== Serum proteins in severe COVID-19: third versus first blood sample during hospitalization ==

Adults hospitalized with COVID-19 and respiratory failure gave serum soon after admission and again about two weeks later. Serum proteins were measured by label-free data-independent acquisition mass spectrometry. Samples were not drawn after death or discharge, so the later time point over-represents patients who survived.

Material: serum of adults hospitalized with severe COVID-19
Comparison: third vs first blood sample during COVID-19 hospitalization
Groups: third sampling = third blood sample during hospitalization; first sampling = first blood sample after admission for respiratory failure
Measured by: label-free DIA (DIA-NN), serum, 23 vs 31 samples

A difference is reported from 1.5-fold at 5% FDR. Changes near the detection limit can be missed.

Of 236 proteins compared, 5 were higher and 5 lower in “third sampling” than in “first sampling”.

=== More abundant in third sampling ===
TTR [2.1×, 21/23 agree]
SERPINA4 [1.9×, 20/23 agree]
SELENOP [1.9×, 20/22 agree]
ITIH2 [1.5×, 20/23 agree]
AFM [1.5×, 19/23 agree]

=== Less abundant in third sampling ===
SAA1/SAA2 [4.7×, 19/23 agree]
SAA2 [3.3×, 12/16 agree]
CFHR5 [2.1×, 9/11 agree]
LBP [1.7×, 20/23 agree]
SERPINA3 [1.5×, 19/23 agree]

Positive acute-phase proteins, including serum amyloid A, lipopolysaccharide-binding protein and alpha-1-antichymotrypsin, are lower at the later sampling. Negative acute-phase proteins such as transthyretin, kallistatin, selenoprotein P and afamin are higher, as is inter-alpha-trypsin inhibitor heavy chain H2. Because patients who died contribute fewer late samples, part of this difference may reflect who was sampled rather than recovery within each patient.